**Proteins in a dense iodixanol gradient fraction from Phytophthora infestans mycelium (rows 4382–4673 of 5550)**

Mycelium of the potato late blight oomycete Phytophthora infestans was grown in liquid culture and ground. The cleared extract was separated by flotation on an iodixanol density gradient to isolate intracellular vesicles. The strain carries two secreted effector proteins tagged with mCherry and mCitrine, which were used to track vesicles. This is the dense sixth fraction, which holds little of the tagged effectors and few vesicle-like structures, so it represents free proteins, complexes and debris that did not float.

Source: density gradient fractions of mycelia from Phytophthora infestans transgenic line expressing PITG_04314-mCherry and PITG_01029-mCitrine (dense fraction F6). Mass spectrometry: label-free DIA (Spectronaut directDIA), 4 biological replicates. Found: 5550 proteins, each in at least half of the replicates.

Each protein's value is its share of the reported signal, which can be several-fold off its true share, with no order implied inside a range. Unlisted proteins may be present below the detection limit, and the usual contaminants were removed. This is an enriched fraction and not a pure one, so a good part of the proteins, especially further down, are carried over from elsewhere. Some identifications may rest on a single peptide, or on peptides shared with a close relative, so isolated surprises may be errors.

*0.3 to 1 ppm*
chromodomain-helicase-DNA-binding protein, putative (PITG_00140) [transcript=PITG_00140-t26_1]; kinesin heavy chain, putative (PITG_00204) [transcript=PITG_00204-t26_1]; conserved hypothetical protein (PITG_00224) [transcript=PITG_00224-t26_1]; formyl-coenzyme A transferase, putative (PITG_00287) [transcript=PITG_00287-t26_1]; adaptin-like protein (PITG_00411) [transcript=PITG_00411-t26_1]; conserved hypothetical protein (PITG_00424) [transcript=PITG_00424-t26_1]; conserved hypothetical protein (PITG_00475) [transcript=PITG_00475-t26_1]; syntaxin 7-like protein (PITG_00506) [transcript=PITG_00506-t26_1]; conserved hypothetical protein (PITG_00629) [transcript=PITG_00629-t26_1]; conserved hypothetical protein (PITG_00665) [transcript=PITG_00665-t26_1]; tyrosyl-DNA phosphodiesterase, putative (PITG_00686) [transcript=PITG_00686-t26_1]; acetyl-coenzyme A synthetase (PITG_00721) [transcript=PITG_00721-t26_1]; conserved hypothetical protein (PITG_01054) [transcript=PITG_01054-t26_1]; conserved hypothetical protein (PITG_01085) [transcript=PITG_01085-t26_1]; hypothetical protein (PITG_01169) [transcript=PITG_01169-t26_1].
conserved hypothetical protein (PITG_01252) [transcript=PITG_01252-t26_1]; conserved hypothetical protein (PITG_01457) [transcript=PITG_01457-t26_1]; conserved hypothetical protein (PITG_01744) [transcript=PITG_01744-t26_1]; ras family GTPase, putative (PITG_01946) [transcript=PITG_01946-t26_1]; DCN1-like protein (PITG_01961) [transcript=PITG_01961-t26_1]; deoxyribonuclease TATDN1-like protein (PITG_02040) [transcript=PITG_02040-t26_1]; protein kinase, putative (PITG_02071) [transcript=PITG_02071-t26_1]; glutamine amidotransferase subunit pdxT, putative (PITG_02136) [transcript=PITG_02136-t26_1]; conserved hypothetical protein (PITG_02228) [transcript=PITG_02228-t26_1]; isovaleryl-CoA dehydrogenase, putative (PITG_02253) [transcript=PITG_02253-t26_1]; protein kinase, putative (PITG_02264) [transcript=PITG_02264-t26_1]; xanthine dehydrogenase, putative (PITG_02284) [transcript=PITG_02284-t26_1]; peptide-N(4)-(N-acetyl-beta- glucosaminyl)asparagine amidase, putative (PITG_02329) [transcript=PITG_02329-t26_1]; conserved hypothetical protein (PITG_02716) [transcript=PITG_02716-t26_1]; conserved hypothetical protein (PITG_02723) [transcript=PITG_02723-t26_1].
inositol-3,4-bisphosphate 4-phosphatase, putative (PITG_02728) [transcript=PITG_02728-t26_1]; conserved hypothetical protein (PITG_02749) [transcript=PITG_02749-t26_1]; NAD kinase, putative (PITG_02750) [transcript=PITG_02750-t26_1]; conserved hypothetical protein (PITG_02798) [transcript=PITG_02798-t26_1]; conserved hypothetical protein (PITG_02888) [transcript=PITG_02888-t26_1]; palmitoyltransferase, putative (PITG_02943) [transcript=PITG_02943-t26_1]; conserved hypothetical protein (PITG_02981) [transcript=PITG_02981-t26_1]; conserved hypothetical protein (PITG_02996) [transcript=PITG_02996-t26_1]; kinesin-like protein (PITG_03064) [transcript=PITG_03064-t26_1]; conserved hypothetical protein (PITG_03163) [transcript=PITG_03163-t26_1]; conserved hypothetical protein (PITG_03223) [transcript=PITG_03223-t26_1]; conserved hypothetical protein (PITG_03263) [transcript=PITG_03263-t26_1]; conserved hypothetical protein (PITG_03355) [transcript=PITG_03355-t26_1]; conserved hypothetical protein (PITG_03446) [transcript=PITG_03446-t26_1]; conserved hypothetical protein (PITG_03458) [transcript=PITG_03458-t26_1].
conserved hypothetical protein (PITG_03480) [transcript=PITG_03480-t26_1]; octanoyltransferase, putative (PITG_03498) [transcript=PITG_03498-t26_1]; origin recognition complex subunit, putative (PITG_03553) [transcript=PITG_03553-t26_1]; conserved hypothetical protein (PITG_03569) [transcript=PITG_03569-t26_1]; Mitochondrial Protein Translocase (MPT) Family (PITG_03587) [transcript=PITG_03587-t26_1]; conserved hypothetical protein (PITG_03622) [transcript=PITG_03622-t26_1]; conserved hypothetical protein (PITG_03761) [transcript=PITG_03761-t26_1]; conserved hypothetical protein (PITG_03829) [transcript=PITG_03829-t26_1]; conserved hypothetical protein (PITG_03838) [transcript=PITG_03838-t26_1]; conserved hypothetical protein (PITG_03842) [transcript=PITG_03842-t26_1]; conserved hypothetical protein (PITG_03887) [transcript=PITG_03887-t26_1]; conserved hypothetical protein (PITG_03967) [transcript=PITG_03967-t26_1]; conserved hypothetical protein (PITG_03973) [transcript=PITG_03973-t26_1]; conserved hypothetical protein (PITG_03989) [transcript=PITG_03989-t26_1]; conserved hypothetical protein (PITG_04532) [transcript=PITG_04532-t26_1].
conserved hypothetical protein (PITG_04717) [transcript=PITG_04717-t26_1]; impact-like protein (PITG_04857) [transcript=PITG_04857-t26_1]; conserved hypothetical protein (PITG_04885) [transcript=PITG_04885-t26_1]; conserved hypothetical protein (PITG_04916) [transcript=PITG_04916-t26_1]; conserved hypothetical protein (PITG_04919) [transcript=PITG_04919-t26_1]; DNA replication licensing factor MCM9 (PITG_04940) [transcript=PITG_04940-t26_1]; conserved hypothetical protein (PITG_05279) [transcript=PITG_05279-t26_1]; phosphatidylinositol-4-phosphate-5-kinase (PIPK-D1/GPCR-PIPK) (PITG_05282) [transcript=PITG_05282-t26_1]; conserved hypothetical protein (PITG_05298) [transcript=PITG_05298-t26_1]; conserved hypothetical protein (PITG_05329) [transcript=PITG_05329-t26_1]; conserved hypothetical protein (PITG_05392) [transcript=PITG_05392-t26_1]; hypothetical protein (PITG_05518) [transcript=PITG_05518-t26_1]; conserved hypothetical protein (PITG_05532) [transcript=PITG_05532-t26_1]; conserved hypothetical protein (PITG_05560) [transcript=PITG_05560-t26_1]; conserved hypothetical protein (PITG_05592) [transcript=PITG_05592-t26_1].
UDP-glucose 4-epimerase, putative (PITG_05616) [transcript=PITG_05616-t26_1]; conserved hypothetical protein (PITG_05659) [transcript=PITG_05659-t26_1]; vacuolar protein sorting-associated protein, putative (PITG_05667) [transcript=PITG_05667-t26_1]; conserved hypothetical protein (PITG_05759) [transcript=PITG_05759-t26_1]; conserved hypothetical protein (PITG_05772) [transcript=PITG_05772-t26_1]; pterin-4-alpha-carbinolamine dehydratase (PITG_05851) [transcript=PITG_05851-t26_1]; metalloprotease family M14A, putative (PITG_06195) [transcript=PITG_06195-t26_1]; conserved hypothetical protein (PITG_06204) [transcript=PITG_06204-t26_1]; Rab8 family GTPase, putative (PITG_06328) [transcript=PITG_06328-t26_1]; conserved hypothetical protein (PITG_06354) [transcript=PITG_06354-t26_1]; secreted RxLR effector peptide protein, putative (PITG_06478) [transcript=PITG_06478-t26_1]; conserved hypothetical protein (PITG_06484) [transcript=PITG_06484-t26_1]; conserved hypothetical protein (PITG_06609) [transcript=PITG_06609-t26_1]; conserved hypothetical protein (PITG_06677) [transcript=PITG_06677-t26_1]; conserved hypothetical protein (PITG_06714) [transcript=PITG_06714-t26_1].
Gpr7 transmembrane protein (PITG_06767) [transcript=PITG_06767-t26_1]; ATP-binding Cassette (ABC) Superfamily (PITG_06860) [transcript=PITG_06860-t26_1]; conserved hypothetical protein (PITG_06902) [transcript=PITG_06902-t26_1]; trimethylguanosine synthase (PITG_06947) [transcript=PITG_06947-t26_1]; cyclin-Y-like protein (PITG_06963) [transcript=PITG_06963-t26_1]; myosin-like protein (PITG_07034) [transcript=PITG_07034-t26_1]; conserved hypothetical protein (PITG_07042) [transcript=PITG_07042-t26_1]; Major Facilitator Superfamily (MFS) (PITG_07088) [transcript=PITG_07088-t26_1]; conserved hypothetical protein (PITG_07118) [transcript=PITG_07118-t26_1]; conserved hypothetical protein (PITG_07204) [transcript=PITG_07204-t26_1]; conserved hypothetical protein (PITG_07211) [transcript=PITG_07211-t26_1]; conserved hypothetical protein (PITG_07281) [transcript=PITG_07281-t26_1]; SEC14 cytosolic factor, putative (PITG_07284) [transcript=PITG_07284-t26_1]; conserved hypothetical protein (PITG_07338) [transcript=PITG_07338-t26_1]; mannosyl-oligosaccharide alpha-1,2-mannosidase, putative (PITG_07365) [transcript=PITG_07365-t26_1].
secreted RxLR effector peptide protein, putative (PITG_07550) [transcript=PITG_07550-t26_1]; predicted GPI-anchored protein (PITG_07578) [transcript=PITG_07578-t26_1]; mitogen-activated protein kinase, putative (PITG_07652) [transcript=PITG_07652-t26_1]; fidgetin-like protein (PITG_07808) [transcript=PITG_07808-t26_1]; protein kinase (PITG_07830) [transcript=PITG_07830-t26_1]; conserved hypothetical protein (PITG_07868) [transcript=PITG_07868-t26_1]; conserved hypothetical protein (PITG_07883) [transcript=PITG_07883-t26_1]; conserved hypothetical protein (PITG_08090) [transcript=PITG_08090-t26_1]; conserved hypothetical protein (PITG_08178) [transcript=PITG_08178-t26_1]; diacylglycerol acyltransferase, putative (PITG_08470) [transcript=PITG_08470-t26_1]; conserved hypothetical protein (PITG_08487) [transcript=PITG_08487-t26_1]; conserved hypothetical protein (PITG_08585) [transcript=PITG_08585-t26_1]; oxidoreductase family, putative (PITG_08679) [transcript=PITG_08679-t26_1]; conserved hypothetical protein (PITG_08701) [transcript=PITG_08701-t26_1]; demethylmenaquinone methyltransferase, putative (PITG_08769) [transcript=PITG_08769-t26_1].
Sulfate Permease (SulP) Family (PITG_08780) [transcript=PITG_08780-t26_1]; GTP cyclohydrolase I (PITG_08955) [transcript=PITG_08955-t26_1]; conserved hypothetical protein (PITG_08992) [transcript=PITG_08992-t26_1]; glycoside hydrolase, putative (PITG_09003) [transcript=PITG_09003-t26_1]; conserved hypothetical protein (PITG_09072) [transcript=PITG_09072-t26_1]; nucleoside diphosphate kinase, putative (PITG_09092) [transcript=PITG_09092-t26_1]; conserved hypothetical protein (PITG_09297) [transcript=PITG_09297-t26_1]; hypothetical protein (PITG_09403) [transcript=PITG_09403-t26_1]; ADP-ribosylation factor-related protein, putative (PITG_09507) [transcript=PITG_09507-t26_1]; conserved hypothetical protein (PITG_09603) [transcript=PITG_09603-t26_1]; tyrosine phosphatase, putative (PITG_09612) [transcript=PITG_09612-t26_1]; conserved hypothetical protein (PITG_09701) [transcript=PITG_09701-t26_1]; CUG-BP- and ETR-3-like factor, putative (PITG_09748) [transcript=PITG_09748-t26_1]; conserved hypothetical protein (PITG_09921) [transcript=PITG_09921-t26_1]; conserved hypothetical protein (PITG_09989) [transcript=PITG_09989-t26_1].
conserved hypothetical protein (PITG_10002) [transcript=PITG_10002-t26_1]; diaminopimelate decarboxylase, putative (PITG_10007) [transcript=PITG_10007-t26_1]; hypothetical protein (PITG_10029) [transcript=PITG_10029-t26_1]; conserved hypothetical protein (PITG_10051) [transcript=PITG_10051-t26_1]; conserved hypothetical protein (PITG_10058) [transcript=PITG_10058-t26_1]; calcium-binding atopy-related autoantigen-like protein (PITG_10152) [transcript=PITG_10152-t26_1]; glucan 1,3-beta-glucosidase, putative (PITG_10218) [transcript=PITG_10218-t26_1]; polygalacturonase, putative (PITG_10255) [transcript=PITG_10255-t26_1]; conserved hypothetical protein (PITG_10382) [transcript=PITG_10382-t26_1]; tryptophanyl-tRNA synthetase (PITG_10516) [transcript=PITG_10516-t26_1]; gastricsin, aspartyl protease family A01A, putative (PITG_10524) [transcript=PITG_10524-t26_1]; conserved hypothetical protein (PITG_10558) [transcript=PITG_10558-t26_1]; DEAD/DEAH box RNA helicase, putative (PITG_10592) [transcript=PITG_10592-t26_1]; DNA repair protein, putative (PITG_10602) [transcript=PITG_10602-t26_1]; conserved hypothetical protein (PITG_10659) [transcript=PITG_10659-t26_1].
Multidrug/Oligosaccharidyl-lipid/Polysaccharide (MOP) Flippase Superfamily (PITG_10663) [transcript=PITG_10663-t26_1]; hormone-sensitive lipase, putative (PITG_10850) [transcript=PITG_10850-t26_1]; conserved hypothetical protein (PITG_10939) [transcript=PITG_10939-t26_1]; mitochondrial inner membrane protease subunit, putative (PITG_10994) [transcript=PITG_10994-t26_1]; guanylate kinase (PITG_11013) [transcript=PITG_11013-t26_1]; conserved hypothetical protein (PITG_11019) [transcript=PITG_11019-t26_1]; conserved hypothetical protein (PITG_11023) [transcript=PITG_11023-t26_1]; conserved hypothetical protein (PITG_11039) [transcript=PITG_11039-t26_1]; protein phosphatase, putative (PITG_11044) [transcript=PITG_11044-t26_1]; conserved hypothetical protein (PITG_11107) [transcript=PITG_11107-t26_1]; conserved hypothetical protein (PITG_11126) [transcript=PITG_11126-t26_1]; conserved hypothetical protein (PITG_11202) [transcript=PITG_11202-t26_1]; conserved hypothetical protein (PITG_11265) [transcript=PITG_11265-t26_1]; conserved hypothetical protein (PITG_11426) [transcript=PITG_11426-t26_1]; conserved hypothetical protein (PITG_11433) [transcript=PITG_11433-t26_1].
sepiapterin reductase, putative (PITG_11445) [transcript=PITG_11445-t26_1]; conserved hypothetical protein (PITG_11460) [transcript=PITG_11460-t26_1]; bzip transcription factor (PITG_11668) [transcript=PITG_11668-t26_1]; conserved hypothetical protein (PITG_11676) [transcript=PITG_11676-t26_1]; conserved hypothetical protein (PITG_11692) [transcript=PITG_11692-t26_1]; vacuolar protein sorting-associated protein 26B-A (PITG_11806) [transcript=PITG_11806-t26_1]; conserved hypothetical protein (PITG_11895) [transcript=PITG_11895-t26_1]; conserved hypothetical protein (PITG_11942) [transcript=PITG_11942-t26_1]; queuine tRNA-ribosyltransferase (PITG_12050) [transcript=PITG_12050-t26_1]; peroxisomal targeting signal 1 receptor, putative (PITG_12110) [transcript=PITG_12110-t26_1]; uridine kinase (PITG_12121) [transcript=PITG_12121-t26_1]; conserved hypothetical protein (PITG_12148) [transcript=PITG_12148-t26_1]; conserved hypothetical protein (PITG_12164) [transcript=PITG_12164-t26_1]; conserved hypothetical protein (PITG_12196) [transcript=PITG_12196-t26_1]; hypothetical protein (PITG_12237) [transcript=PITG_12237-t26_1].
conserved hypothetical protein (PITG_12480) [transcript=PITG_12480-t26_1]; conserved hypothetical protein (PITG_12485) [transcript=PITG_12485-t26_1]; conserved hypothetical protein (PITG_12525) [transcript=PITG_12525-t26_1]; conserved hypothetical protein (PITG_12541) [transcript=PITG_12541-t26_1]; conserved hypothetical protein (PITG_12661) [transcript=PITG_12661-t26_1]; conserved hypothetical protein (PITG_12667) [transcript=PITG_12667-t26_1]; conserved hypothetical protein (PITG_12669) [transcript=PITG_12669-t26_1]; conserved hypothetical protein (PITG_12742) [transcript=PITG_12742-t26_1]; DNA binding protein, putative (PITG_12760) [transcript=PITG_12760-t26_1]; phytanoyl-CoA dioxygenase domain-containing protein, putative (PITG_12813) [transcript=PITG_12813-t26_1]; conserved hypothetical protein (PITG_12887) [transcript=PITG_12887-t26_1]; phosphatidylinositol transfer protein beta isoform (PITG_12912) [transcript=PITG_12912-t26_1]; conserved hypothetical protein (PITG_12984) [transcript=PITG_12984-t26_1]; conserved hypothetical protein (PITG_13039) [transcript=PITG_13039-t26_1]; conserved hypothetical protein (PITG_13064) [transcript=PITG_13064-t26_1].
conserved hypothetical protein (PITG_13167) [transcript=PITG_13167-t26_1]; Mitochondrial Carrier (MC) Family (PITG_13239) [transcript=PITG_13239-t26_1]; conserved hypothetical protein (PITG_13275) [transcript=PITG_13275-t26_1]; conserved hypothetical protein (PITG_13309) [transcript=PITG_13309-t26_1]; cyclin-like protein (PITG_13368) [transcript=PITG_13368-t26_1]; conserved hypothetical protein (PITG_13386) [transcript=PITG_13386-t26_1]; conserved hypothetical protein (PITG_13392) [transcript=PITG_13392-t26_1]; tubulin-tyrosine ligase family, putative (PITG_13398) [transcript=PITG_13398-t26_1]; cystathionine beta-lyase (PITG_13402) [transcript=PITG_13402-t26_1]; conserved hypothetical protein (PITG_13430) [transcript=PITG_13430-t26_1]; sel-1 family protein (PITG_13434) [transcript=PITG_13434-t26_1]; conserved hypothetical protein (PITG_13438) [transcript=PITG_13438-t26_1]; conserved hypothetical protein (PITG_13651) [transcript=PITG_13651-t26_1]; conserved hypothetical protein (PITG_13673) [transcript=PITG_13673-t26_1]; conserved hypothetical protein (PITG_13729) [transcript=PITG_13729-t26_1].
conserved hypothetical protein (PITG_13804) [transcript=PITG_13804-t26_1]; WD repeat protein 39 (PITG_13846) [transcript=PITG_13846-t26_1]; phosphatidic acid phosphatase (PITG_13855) [transcript=PITG_13855-t26_1]; SUMO protease, putative (PITG_13913) [transcript=PITG_13913-t26_1]; cytochrome P450, putative (PITG_14013) [transcript=PITG_14013-t26_1]; galactokinase, putative (PITG_14170) [transcript=PITG_14170-t26_1]; calcium-transporting ATPase sarcoplasmic/endoplasmic reticulum type, putative (PITG_14230) [transcript=PITG_14230-t26_1]; conserved hypothetical protein (PITG_14276) [transcript=PITG_14276-t26_1]; conserved hypothetical protein (PITG_14363) [transcript=PITG_14363-t26_1]; conserved hypothetical protein (PITG_14365) [transcript=PITG_14365-t26_1]; secreted RxLR effector peptide protein, avr3a (PITG_14371) [transcript=PITG_14371-t26_1]; actin-like protein (PITG_14461) [transcript=PITG_14461-t26_1]; hypothetical protein (PITG_14592) [transcript=PITG_14592-t26_1]; carbohydrate-binding protein, putative (PITG_14603) [transcript=PITG_14603-t26_1]; conserved hypothetical protein (PITG_14606) [transcript=PITG_14606-t26_1].
COP9 signalosome complex subunit, putative (PITG_14636) [transcript=PITG_14636-t26_1]; conserved hypothetical protein (PITG_14817) [transcript=PITG_14817-t26_1]; conserved hypothetical protein (PITG_14855) [transcript=PITG_14855-t26_1]; conserved hypothetical protein (PITG_15016) [transcript=PITG_15016-t26_1]; importin-like protein (PITG_15026) [transcript=PITG_15026-t26_1]; asparagine synthetase domain-containing protein, putative (PITG_15417) [transcript=PITG_15417-t26_1]; conserved hypothetical protein (PITG_15445) [transcript=PITG_15445-t26_1]; hypothetical protein (PITG_15639) [transcript=PITG_15639-t26_1]; conserved hypothetical protein (PITG_15872) [transcript=PITG_15872-t26_1]; alpha (PITG_15882) [transcript=PITG_15882-t26_1]; guanylate-binding protein, putative (PITG_15884) [transcript=PITG_15884-t26_1]; palmitoyltransferase, putative (PITG_15891) [transcript=PITG_15891-t26_1]; conserved hypothetical protein (PITG_15961) [transcript=PITG_15961-t26_1]; histone-arginine methyltransferase, putative (PITG_15982) [transcript=PITG_15982-t26_1]; sodium/potassium-transporting ATPase subunit alpha, putative (PITG_16061) [transcript=PITG_16061-t26_1].
heat shock protein 101 (PITG_16074) [transcript=PITG_16074-t26_1]; Rab3 GTPase-activating protein catalytic subunit, putative (PITG_16179) [transcript=PITG_16179-t26_1]; inactive ubiquitin carboxyl-terminal hydrolase, putative (PITG_16214) [transcript=PITG_16214-t26_1]; secreted RxLR effector peptide protein, putative (PITG_16294) [transcript=PITG_16294-t26_1]; conserved hypothetical protein (PITG_16299) [transcript=PITG_16299-t26_1]; vacuolar protein sorting-associated protein 53 (PITG_16314) [transcript=PITG_16314-t26_1]; conserved hypothetical protein (PITG_16385) [transcript=PITG_16385-t26_1]; conserved hypothetical protein (PITG_16429) [transcript=PITG_16429-t26_1]; conserved hypothetical protein (PITG_16492) [transcript=PITG_16492-t26_1]; SpoU rRNA Methylase family (PITG_16525) [transcript=PITG_16525-t26_1]; conserved hypothetical protein (PITG_16939) [transcript=PITG_16939-t26_1]; conserved hypothetical protein (PITG_16974) [transcript=PITG_16974-t26_1]; hypothetical protein (PITG_16975) [transcript=PITG_16975-t26_1]; conserved hypothetical protein (PITG_17028) [transcript=PITG_17028-t26_1]; conserved hypothetical protein (PITG_17242) [transcript=PITG_17242-t26_1].
5'-AMP-activated protein kinase subunit gamma, putative (PITG_17395) [transcript=PITG_17395-t26_1]; Mitochondrial Carrier (MC) Family (PITG_17425) [transcript=PITG_17425-t26_1]; Mitochondrial Carrier (MC) Family (PITG_17490) [transcript=PITG_17490-t26_1]; conserved hypothetical protein (PITG_17724) [transcript=PITG_17724-t26_1]; conserved hypothetical protein (PITG_17731) [transcript=PITG_17731-t26_1]; conserved hypothetical protein (PITG_17879) [transcript=PITG_17879-t26_1]; conserved hypothetical protein (PITG_17965) [transcript=PITG_17965-t26_1]; conserved hypothetical protein (PITG_18004) [transcript=PITG_18004-t26_1]; conserved hypothetical protein (PITG_18071) [transcript=PITG_18071-t26_1]; peptide chain release factor 1 (PITG_18251) [transcript=PITG_18251-t26_1]; conserved hypothetical protein (PITG_18279) [transcript=PITG_18279-t26_1]; lysophosphatidylcholine acyltransferase, putative (PITG_18374) [transcript=PITG_18374-t26_1]; conserved hypothetical protein (PITG_18458) [transcript=PITG_18458-t26_1]; avrblb2 family secreted RxLR effector peptide, putative (PITG_18683) [transcript=PITG_18683-t26_1]; GlcNac transferase (PITG_18747) [transcript=PITG_18747-t26_1].
conserved hypothetical protein (PITG_18787) [transcript=PITG_18787-t26_1]; tRNA-dihydrouridine synthase, putative (PITG_18867) [transcript=PITG_18867-t26_1]; conserved hypothetical protein (PITG_18974) [transcript=PITG_18974-t26_1]; conserved hypothetical protein (PITG_19143) [transcript=PITG_19143-t26_1]; conserved hypothetical protein (PITG_19148) [transcript=PITG_19148-t26_1]; conserved hypothetical protein (PITG_19198) [transcript=PITG_19198-t26_1]; Crinkler (CRN) family protein (PITG_19373) [transcript=PITG_19373-t26_1]; hypothetical protein (PITG_19672) [transcript=PITG_19672-t26_1]; conserved hypothetical protein (PITG_19693) [transcript=PITG_19693-t26_1]; conserved hypothetical protein (PITG_19712) [transcript=PITG_19712-t26_1]; conserved hypothetical protein (PITG_19750) [transcript=PITG_19750-t26_1]; conserved hypothetical protein (PITG_19864) [transcript=PITG_19864-t26_1]; conserved hypothetical protein (PITG_19964) [transcript=PITG_19964-t26_1]; GTP-dependent nucleic acid-binding protein engD, putative (PITG_20317) [transcript=PITG_20317-t26_1]; conserved hypothetical protein (PITG_20731) [transcript=PITG_20731-t26_1].
peptidyl-prolyl cis-trans isomerase B precursor (PITG_20760) [transcript=PITG_20760-t26_1]; conserved hypothetical protein (PITG_20762) [transcript=PITG_20762-t26_1]; beta-glucan synthesis-associated protein (PITG_20866) [transcript=PITG_20866-t26_1]; adenylate kinase, putative (PITG_21579) [transcript=PITG_21579-t26_1]; serine protease family S10, putative (PITG_21607) [transcript=PITG_21607-t26_1]; cyclin-dependent kinase, putative (PITG_22662) [transcript=PITG_22662-t26_1]; Crinkler (CRN) family protein (PITG_23273) [transcript=PITG_23273-t26_1].